## Sheared pilus fraction of a Synechocystis sp. PCC 6803 pilX2 deletion mutant compared with wild type

PilX2 is one of three PilX-family minor pilins in Synechocystis sp. PCC 6803. Minor pilins are low-abundance subunits thought to cap and prime the assembly of type IV pilus filaments. This cyanobacterium makes short competence pili for DNA uptake and long motility pili, the latter primed by the EPS-type pilins PilA9–PilA12. PilX2 groups structurally with the competence-type pilins, but this study finds it is needed for the motility pili. Wild-type and pilX2-deleted cells of the motile PCC-M substrain were grown on glucose plates, and their surface pili were sheared by vortexing and precipitated from the cell-free supernatant.

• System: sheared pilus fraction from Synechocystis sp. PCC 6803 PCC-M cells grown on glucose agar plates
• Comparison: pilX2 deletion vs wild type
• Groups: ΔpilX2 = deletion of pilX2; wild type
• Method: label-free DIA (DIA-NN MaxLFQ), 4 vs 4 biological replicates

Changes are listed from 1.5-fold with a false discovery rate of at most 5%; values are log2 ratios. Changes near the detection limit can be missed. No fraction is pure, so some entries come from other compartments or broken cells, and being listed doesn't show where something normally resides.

Of 2033 proteins tested, 101 were higher and 250 lower in “ΔpilX2” than in “wild type”.

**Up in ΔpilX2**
• slr0534 [+2.0]
• fabZ – 3-hydroxyacyl-[acyl-carrier-protein] dehydratase FabZ [P73848] [+1.6]
• slr1928 – Slr1928 protein [+1.6]
• slr1324 – histidine kinase [+1.5]
• sll0574 [+1.4]
• sll1550 – Sll1550 protein [+1.4]
• sll1695 [+1.3]
• truB – tRNA pseudouridine synthase B [P74696] [+1.3]
• sll1387 – Sll1387 protein [+1.3]
• slr0397 – Slr0397 protein [+1.2]
• sll1694 [+1.2]
• sll0022 – Sll0022 protein [+1.1]
• queF – NADPH-dependent 7-cyano-7-deazaguanine reductase [Q55978] [+1.1]
• psbA2 – Photosystem II protein D1 2 [P16033] [+1.1]
• slr1929 – Slr1929 protein [+1.0]
• slr1972 – Uncharacterized PIN and TRAM-domain containing protein slr1972 [P74117] [+1.0]
• sll0295 – Sll0295 protein [+1.0]
• slr1306 – Slr1306 protein [+1.0]
• sll0424 – Sll0424 protein [+1.0]
• slr1064 [+1.0]
• slr1067 [+0.9]
• slr0327 [+0.9]
• slr1599 – Slr1599 protein [+0.9]
• isiA – Iron stress-induced chlorophyll-binding protein [Q55274] [+0.9]
• slr1431 – Slr1431 protein [+0.9]
• sll1247 – Uncharacterized protein sll1247 [P45451] [+0.9]
• sll1825 – Aklaviketone reductase [+0.9]
• sll1071 – Sll1071 protein [+0.9]
• cpcL – Photosystem I-associated linker protein CpcL [P74625] [+0.9]
• psbD – Photosystem II D2 protein [P09192] [+0.9]
• sll1271 – Sll1271 protein [+0.9]
• slr1841 – Slr1841 protein [+0.9]
• sll0301 – Sll0301 protein [+0.8]
• slr1805 – histidine kinase [+0.8]
• slr1066 – Slr1066 protein [+0.8]
• ctpA – Carboxyl-terminal-processing protease [Q55669] [+0.8]
• pdxJ – Pyridoxine 5'-phosphate synthase [P72776] [+0.8]
• sll0980 – Sll0980 protein [+0.8]
• chr1_14516 [+0.8]
• slr1959 – Slr1959 protein [+0.8]
• chr1_260970 [+0.8]
• crtB – 15-cis-phytoene synthase [P37294] [+0.8]
• sll0704 [+0.8]
• chr1_162383 [+0.8]
• sll1129 [+0.8]
• sll1186 – Sll1186 protein [+0.8]
• slr0582 – Slr0582 protein [+0.8]
• sll0166 [+0.8]
• slr1114 – Slr1114 protein [+0.8]
• sll5034 – Sll5034 protein [+0.8]
• sll1159 – thioredoxin-dependent peroxiredoxin [+0.8]
• slr1742 [+0.8]
• slr0260 [+0.8]
• sll1123 – Sll1123 protein [+0.8]
• sll1937 [+0.8]
• rsmG – Ribosomal RNA small subunit methyltransferase G [Q55787] [+0.8]
• hisI – Histidine biosynthesis bifunctional protein HisIE [P74755] [+0.7]
• slr0216 [+0.7]
• slr1353 – Uncharacterized protein slr1353 [P42350] [+0.7]
• slr1109 [+0.7]
• slr0729 – Thylakoid-associated protein slr0729 [P72673] [+0.7]
• folB – Probable dihydroneopterin aldolase [P74342] [+0.7]
• slr1395 – Slr1395 protein [+0.7]
• slr0493 [+0.7]
• slr0613 – Slr0613 protein [+0.7]
• slr0677 – Putative biopolymer transport protein ExbB-like 2 [P72941] [+0.7]
• chr1_31261 [+0.7]
• sll1334 – histidine kinase [+0.7]
• murC – UDP-N-acetylmuramate--L-alanine ligase [P74528] [+0.7]
• slr1397 – Slr1397 protein [+0.7]
• slr1908 – Slr1908 protein [+0.7]
• sll0596 – Sll0596 protein [+0.7]
• slr1340 – Slr1340 protein [+0.7]
• slr0654 – Slr0654 protein [+0.7]
• sll0027 [+0.7]
• nrdR – Transcriptional repressor NrdR [Q55622] [+0.7]
• chr1_98110 [+0.7]
• sll1130 – Sll1130 protein [+0.7]
• slr1100 – Slr1100 protein [+0.7]
• psaB – Photosystem I P700 chlorophyll a apoprotein A2 [P29255] [+0.6]
• slr0666 – Slr0666 protein [+0.6]
• psaL – Photosystem I reaction center subunit XI [P37277] [+0.6]
• slr0889 – Uncharacterized protein slr0889 [P73577] [+0.6]
• sigC – Probable RNA polymerase sigma-C factor [Q59996] [+0.6]
• slr1991 [+0.6]
• ziaA – Zinc-transporting ATPase [Q59998] [+0.6]
• sll1848 – 1-acyl-sn-glycerol-3-phosphate acyltransferase [+0.6]
• slr1194 – Slr1194 protein [+0.6]
• sll1286 – Sll1286 protein [+0.6]
• sll0094 – histidine kinase [+0.6]
• slr1302 – Slr1302 protein [+0.6]
• sll0007 – Sll0007 protein [+0.6]
• pcyA – Phycocyanobilin:ferredoxin oxidoreductase [Q55891] [+0.6]
• sll1534 – Sll1534 protein [+0.6]
• sll0877 – Sll0877 protein [+0.6]
• sll0008 – Sll0008 protein [+0.6]
• rplC – Large ribosomal subunit protein uL3 [P73320] [+0.6]
• rlmN – Probable dual-specificity RNA methyltransferase RlmN [Q55880] [+0.6]
• sll0286 – Uncharacterized N-acetyltransferase ycf52-like [Q55911] [+0.6]
• cpcC2 – Phycobilisome 32.1 kDa linker polypeptide, phycocyanin-associated, rod 2 [P73204] [+0.6]
• slr1257 – Slr1257 protein [+0.6]

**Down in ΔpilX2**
• slr1667 – Slr1667 protein [-8.0]
• slr2017 – Slr2017 protein [-6.0]
• slr2018 – Slr2018 protein [-5.4]
• slr2015 – Slr2015 protein [-4.4]
• slr2016 – Slr2016 protein [-4.1]
• sll7066 – CRISPR type III-associated protein domain-containing protein [-2.9]
• cmpA – Bicarbonate-binding protein CmpA [-2.6]
• slr1247 [-2.6]
• htrA – Putative serine protease HtrA [-2.6]
• slr5111 – Uncharacterized protein [-2.5]
• sll0680 [-2.5]
• sll0426 – Sll0426 protein [-2.4]
• slr1127 – Slr1127 protein [-2.4]
• sll0167 – Sll0167 protein [-2.3]
• slr7094 – Slr7094 protein [-2.3]
• slr1764 – Uncharacterized protein slr1764 [-2.2]
• sll0685 – Sll0685 protein [-2.2]
• sll0756 – Sll0756 protein [-2.1]
• slr1403 – Slr1403 protein [-2.1]
• sll1086 – Sll1086 protein [-2.0]
• slr0841 – Slr0841 protein [-2.0]
• chr1_123830 [-2.0]
• sll6053 – Sll6053 protein [-2.0]
• sll0064 – Sll0064 protein [-1.9]
• sll0654 – Alkaline phosphatase [-1.9]
• sll0656 [-1.9]
• slr1704 – Slr1704 protein [-1.9]
• sll1924 – Sll1924 protein [-1.9]
• slr0751 – TPR repeat-containing protein slr0751 [-1.9]
• slr1668 – Slr1668 protein [-1.8]
• slr0646 [-1.8]
• sll7065 – CRISPR type III-associated protein domain-containing protein [-1.8]
• slr8030 – Slr8030 protein [-1.8]
• slr1266 – Slr1266 protein [-1.8]
• pstB3 – Phosphate import ATP-binding protein PstB 3 [-1.7]
• sll1380 – Sll1380 protein [-1.7]
• slr1232 – Slr1232 protein [-1.7]
• ssl2296 – Putative pterin-4-alpha-carbinolamine dehydratase [-1.7]
• slr1160 – Slr1160 protein [-1.7]
• sll1891 – Sll1891 protein [-1.7]
• sll0361 – Sll0361 protein [-1.6]
• sll1089 – Sll1089 protein [-1.5]
• sphX – Protein SphX [-1.5]
• sll1552 – Sll1552 protein [-1.5]
• slr0112 – Slr0112 protein [-1.5]
• sll7063 – CRISPR type III-associated protein domain-containing protein [-1.5]
• sll1239 – Sll1239 protein [-1.5]
• sll0721 – Leukotoxin LtA [-1.5]
• ssr1853 – Ssr1853 protein [-1.4]
• sll6055 – Sll6055 protein [-1.4]
• chr1_264450 [-1.4]
• gloA – Probable lactoylglutathione lyase [-1.4]
• slr0197 – phospholipase D [-1.4]
• slr2144 – Slr2144 protein [-1.4]
• sll1940 – Sll1940 protein [-1.4]
• sll1785 – Sll1785 protein [-1.4]
• sll0837 – Sll0837 protein [-1.4]
• sll7087 – CRISPR type III-associated protein domain-containing protein [-1.4]
• slr0967 – Slr0967 protein [-1.4]
• chr1_236975 [-1.4]
• sbpA – Sulfate-binding protein [-1.4]
• slr0356 – Slr0356 protein [-1.4]
• sll1515 – Sll1515 protein [-1.3]
• slr1248 [-1.3]
• atpB – ATP synthase subunit a [-1.3]
• sll1762 – Sll1762 protein [-1.3]
• sodB – Superoxide dismutase [Fe] [-1.3]
• sll1837 – Sll1837 protein [-1.3]
• sll7090 – Uncharacterized protein [-1.3]
• slr2043 [-1.3]
• sll7062 – CRISPR system ring nuclease SSO1393-like domain-containing protein [-1.3]
• sll1483 – Protein sll1483 [-1.3]
• sll1491 – Uncharacterized WD repeat-containing protein sll1491 [-1.3]
• sll0638 – Sll0638 protein [-1.2]
• petJ – Cytochrome c6 [-1.2]
• slr1788 – Slr1788 protein [-1.2]
• spkD – Serine/threonine-protein kinase D [-1.2]
• pstB2 – Phosphate import ATP-binding protein PstB 2 [-1.2]
• sll0394 – Sll0394 protein [-1.2]
• sll0588 – Sll0588 protein [-1.2]
• slr2000 – Slr2000 protein [-1.2]
• slr1847 – Nucleoid-associated protein slr1847 [-1.2]
• slr0708 – Slr0708 protein [-1.2]
• slr1150 – Slr1150 protein [-1.2]
• slr1409 – WD repeat-containing protein slr1409 [-1.2]
• sll0470 – Sll0470 protein [-1.2]
• slr0447 [-1.2]
• slr1236 – Slr1236 protein [-1.2]
• sll1886 – Sll1886 protein [-1.2]
• sll0224 – Sll0224 protein [-1.2]
• sll0723 – Sll0723 protein [-1.2]
• slr0319 [-1.2]
• slr1944 – Slr1944 protein [-1.2]
• sll0499 – Sll0499 protein [-1.2]
• slr0145 – Slr0145 protein [-1.2]
• slr0013 – Slr0013 protein [-1.2]
• sll0540 – Sll0540 protein [-1.2]
• slr1789 – Slr1789 protein [-1.2]
• slr6015 – Slr6015 protein [-1.2]
• ggtB – Osmoprotective compounds-binding protein GgtB [-1.1]
• slr6012 – Slr6012 protein [-1.1]
• psysa_6401 [-1.1]
• slr1968 – Slr1968 protein [-1.1]
• slr1600 – Slr1600 protein [-1.1]
• kdpB – Potassium-transporting ATPase ATP-binding subunit [-1.1]
• sll1306 – Sll1306 protein [-1.1]
• kaiB3 – Circadian clock protein KaiB3 [-1.1]
• chr1_180130 [-1.1]
• sll0016 [-1.1]
• sll1283 [-1.1]
• slr2046 – Fat protein [-1.1]
• slr2048 – Slr2048 protein [-1.1]
• glnB – Nitrogen regulatory protein P-II [-1.1]
• slr0378 – 7-beta-(4-carbaxybutanamido)cephalosporanic acid acylase [-1.1]
• psysx_440 [-1.1]
• sll5050 – Sll5050 protein [-1.1]
• slr1869 – Slr1869 protein [-1.1]
• chr1_163525 [-1.1]
• sll1532 – Sll1532 protein [-1.1]
• ccmK1 – Carboxysome shell protein CcmK1 [-1.1]
• slr1946 – Slr1946 protein [-1.1]
• sll7086 – Uncharacterized protein [-1.1]
• pstB1 – Phosphate import ATP-binding protein PstB 1 [-1.1]
• sll1462 [-1.1]
• chr1_66366 [-1.0]
• slr0250 – Slr0250 protein [-1.0]
• slr6044 – Slr6044 protein [-1.0]
• sll7089 – CRISPR-associated RAMP Cmr3 [-1.0]
• slr1407 – Slr1407 protein [-1.0]
• slr1167 – Uncharacterized oxidoreductase slr1167 [-1.0]
• slr0581 – Slr0581 protein [-1.0]
• slr1410 – Uncharacterized WD repeat-containing protein slr1410 [-1.0]
• sll1378 – Sll1378 protein [-1.0]
• slr1681 – Slr1681 protein [-1.0]
• slr1924 – D-alanyl-D-alanine carboxypeptidase [-1.0]
• chr1_155520 [-1.0]
• futA2 – Iron uptake protein A2 [-1.0]
• slr1940 – Slr1940 protein [-1.0]
• sll0293 – Sll0293 protein [-1.0]
• chr1_265240 [-1.0]
• sll0227 – Probable peptidyl-prolyl cis-trans isomerase sll0227 [-1.0]
• slr0280 – Slr0280 protein [-1.0]
• slr1772 – Slr1772 protein [-1.0]
• sll0858 – Sll0858 protein [-1.0]
• sll1667 [-1.0]
• slr1485 – Slr1485 protein [-0.9]
• slr0518 [-0.9]
• slr6014 – Slr6014 protein [-0.9]
• sll0595 – Sll0595 protein [-0.9]
• slr6013 – Slr6013 protein [-0.9]
• slr0051 [-0.9]
• slr1753 – Slr1753 protein [-0.9]
• sll1104 [-0.9]
• slr0105 – Slr0105 protein [-0.9]
• sll1315 – Sll1315 protein [-0.9]
• truA – tRNA pseudouridine synthase A [-0.9]
• kdpA – Potassium-transporting ATPase potassium-binding subunit [-0.9]
• mnmE – tRNA modification GTPase MnmE [-0.9]
• slr1740 – Extracellular solute-binding protein [-0.9]
• slr1751 [-0.9]
• slr0431 – Slr0431 protein [-0.9]
• sll0314 – Sll0314 protein [-0.9]
• slr0435 [-0.9]
• sll0645 – Sll0645 protein [-0.9]
• slr0191 [-0.9]
• ssl3364 – Ssl3364 protein [-0.9]
• sll0623 – Sll0623 protein [-0.9]
• sll1612 [-0.9]
• sll0443 – Sll0443 protein [-0.9]
• sll1689 [-0.9]
• kdpD – Putative sensor protein KdpD [-0.9]
• sll1892 – Sll1892 protein [-0.9]
• slr2005 – Slr2005 protein [-0.9]
• sll1735 – Uncharacterized protein sll1735 [-0.9]
• ssl1792 – Ssl1792 protein [-0.9]
• slr1506 – Slr1506 protein [-0.9]
• slr1263 – Slr1263 protein [-0.8]
• slr1877 [-0.8]
• sll1358 – Sll1358 protein [-0.8]
• sll1062 – Sll1062 protein [-0.8]
• slr5126 – Uncharacterized protein [-0.8]
• slr0420 – Slr0420 protein [-0.8]
• slr0559 [-0.8]
• speB1 – N(1)-aminopropylagmatine ureohydrolase [-0.8]
• sll1665 – Sll1665 protein [-0.8]
• slr1608 – Uncharacterized protein slr1608 [-0.8]
• slr1962 – Slr1962 protein [-0.8]
• slr0001 – Slr0001 protein [-0.8]
• sll1863 – Sll1863 protein [-0.8]
• slr0869 – Slr0869 protein [-0.8]
• murF – UDP-N-acetylmuramoyl-tripeptide--D-alanyl-D-alanine ligase [-0.8]
• ccaA – Carbonic anhydrase [-0.8]
• slr6047 – Slr6047 protein [-0.8]
• slr0565 – Slr0565 protein [-0.8]
• chr1_185846 [-0.8]
• sll1135 – Sll1135 protein [-0.8]
• sll1053 – Sll1053 protein [-0.8]
• sll0222 [-0.8]
• slr0380 – Slr0380 protein [-0.8]
• pyrF – Orotidine 5'-phosphate decarboxylase [-0.8]
• slr0514 – Slr0514 protein [-0.8]
• sll1618 – Sll1618 protein [-0.8]
• slr1271 [-0.8]
• chr1_305074 [-0.8]
• lepB2 – Probable signal peptidase I-2 [-0.8]
• slr2052 – Slr2052 protein [-0.8]
• chr1_281268 [-0.7]
• sll0174 – Sll0174 protein [-0.7]
• sll1570 – Sll1570 protein [-0.7]
• sll1296 – histidine kinase [-0.7]
• slr1406 – Slr1406 protein [-0.7]
• sll1769 – Thylakoid protein sll1769 [-0.7]
• sll1835 – Sll1835 protein [-0.7]
• ndk – Nucleoside diphosphate kinase [-0.7]
• slr1195 – Slr1195 protein [-0.7]
• ssr1528 – Ssr1528 protein [-0.7]
• slr0851 [-0.7]
• nrtA – Nitrate/nitrite binding protein NrtA [-0.7]
• sll0910 – Sll0910 protein [-0.7]
• sepF – Cell division protein SepF [-0.7]
• gpx1 – Hydroperoxy fatty acid reductase gpx1 [-0.7]
• sll5128 – Uncharacterized protein [-0.7]
• slr1963 – Orange carotenoid-binding protein [-0.7]
• slr0386 – Slr0386 protein [-0.7]
• sll1900 [-0.7]
• sll0630 – Sll0630 protein [-0.7]
• sll1636 [-0.6]
• rsmI – Ribosomal RNA small subunit methyltransferase I [-0.6]
• slr1259 – Slr1259 protein [-0.6]
• slr0106 – Slr0106 protein [-0.6]
• chr1_286222 [-0.6]
• hhoA – Putative serine protease HhoA [-0.6]
• ubiX – Flavin prenyltransferase UbiX [-0.6]
• slr1853 – Slr1853 protein [-0.6]
• chr1_107368 [-0.6]
• sll0230 – UPF0045 protein sll0230 [-0.6]
• slr1196 – Slr1196 protein [-0.6]
• slr0315 – Slr0315 protein [-0.6]
• frr – Ribosome-recycling factor [-0.6]
• gpx2 – Hydroperoxy fatty acid reductase Gpx2 [-0.6]
• slr0387 [-0.6]
• sll0381 – Sll0381 protein [-0.6]
• sll1913 – Sll1913 protein [-0.6]
• slr2004 – Slr2004 protein [-0.6]
• efp – Elongation factor P [-0.6]

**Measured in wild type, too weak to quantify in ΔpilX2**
• sll1384 – Sll1384 protein [4/4 replicates]
• slr7096 – Slr7096 protein [4/4 replicates]
• slr0740 – Slr0740 protein [4/4 replicates]
• sll5046 – Sulfotransferase [4/4 replicates]
• ssr1473 [4/4 replicates]

Among proteins measured in both strains, the largest decreases are in the EPS-type minor pilins PilA9–PilA12 (slr2015–slr2018) and the cAMP-controlled protein Slr1667. The DnaJ3 co-chaperone (sll1384), which is needed for motility, was detected only in wild type. This fits a loss of motility-type pili. Because the fraction contains intracellular proteins from lysed cells, smaller changes in non-pilus proteins should be read cautiously.